Uncharacterized protein, isoform B (Dmel\CG13531) in Drosophila melanogaster

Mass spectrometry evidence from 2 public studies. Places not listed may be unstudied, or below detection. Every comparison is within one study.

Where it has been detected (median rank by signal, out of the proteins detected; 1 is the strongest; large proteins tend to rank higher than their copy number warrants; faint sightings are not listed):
* prepupa | rank 1800 of 6900 (1 study)
* larva | rank 2500 of 5000 (1 study)

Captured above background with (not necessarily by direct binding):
* MIM-Emerald pull-down vs yw control pull-down — anti-GFP pull-downs from salivary glands of third instar Drosophila melanogaster larvae — 3.7-fold (n=4)